Title: Arabinosyltransferase RRA3 (RRA3), Arabidopsis thaliana [Q9LN62]

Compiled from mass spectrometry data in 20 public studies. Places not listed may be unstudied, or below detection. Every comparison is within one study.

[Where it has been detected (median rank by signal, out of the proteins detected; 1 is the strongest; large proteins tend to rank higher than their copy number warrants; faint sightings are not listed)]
- seed	#2400 of 7800 (1 study)
- root	#2600 of 6600 (5 studies, 850 to 3300)
- cultured cells	#2500 of 5100 (2 studies, 2100 to 2900)
- seedling	#2600 of 4900 (5 studies, 1000 to 4400)
- cell suspension culture	#2700 of 4800 (1 study)
- whole plant	#3000 of 4600 (3 studies, 2600 to 5800)
- shoot	#3600 of 5300 (2 studies, 3100 to 4100)

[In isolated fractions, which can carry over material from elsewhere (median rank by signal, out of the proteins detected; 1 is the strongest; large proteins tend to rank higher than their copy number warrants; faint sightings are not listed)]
- root, plasma membrane	#310 of 4800 (1 study)
- seed, polysomes	#610 of 5300 (1 study)
- seed, monosomes	#820 of 6300 (1 study)

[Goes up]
- nitrogen starvation vs control with nitrogen, in atg5 knockout — Arabidopsis thaliana plants — 2.2× (n=4)

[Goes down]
- imbibed (48 h) vs after-ripened seeds, monosomal fraction — seeds of Arabidopsis thaliana accession Col-0 — 6.7× (n=3)
- imbibed (48 h) vs after-ripened seeds, monosomal fraction — seeds of Arabidopsis thaliana accession Cvi-0 — 11× (n=3)
- light-grown vs dark-grown — Arabidopsis thaliana cell suspension cultures — 1.9× (n=4)
- carbon starvation vs control with carbon, in atg5 knockout — Arabidopsis thaliana plants — 2.8× (n=4)
- carbon starvation vs control with carbon, in atg8 nine-gene mutant — Arabidopsis thaliana plants — 5.5× (n=4)
- nitrogen starvation vs control with nitrogen, in atg8 nine-gene mutant — Arabidopsis thaliana plants — 29× (n=4)